Danio rerio afp4, Antifreeze protein type IV [Q4L216]

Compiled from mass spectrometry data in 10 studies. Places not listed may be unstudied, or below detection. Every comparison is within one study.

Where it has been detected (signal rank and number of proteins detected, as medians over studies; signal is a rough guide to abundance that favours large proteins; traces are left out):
• embryo [no. 85 of 1000 (2 studies, 82 to 88)]
• atrium [no. 280 of 5300 (1 study)]
• eye [no. 210 of 1700 (2 studies, 190 to 240)]
• larval trunk [no. 420 of 5700 (1 study)]
• ventricle [no. 510 of 5000 (1 study)]
• heart [no. 270 of 1200 (1 study)]
• liver [no. 700 of 5200 (1 study)]
• sperm [no. 750 of 4700 (1 study)]
• heart atrium [no. 420 of 830 (1 study)]